5580021 (RRM domain-containing protein), Aedes aegypti

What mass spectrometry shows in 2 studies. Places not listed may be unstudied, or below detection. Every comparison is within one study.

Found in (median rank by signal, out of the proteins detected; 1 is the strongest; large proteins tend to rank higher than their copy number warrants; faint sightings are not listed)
• Aag-2 cells — #130 of 1400 (1 study)
• Aag-2 cells (Aedes aegypti with Chikungunya virus) — #120 of 1300 (1 study)
• testis (Aedes aegypti with Wolbachia pipientis) — #650 of 2400 (1 study)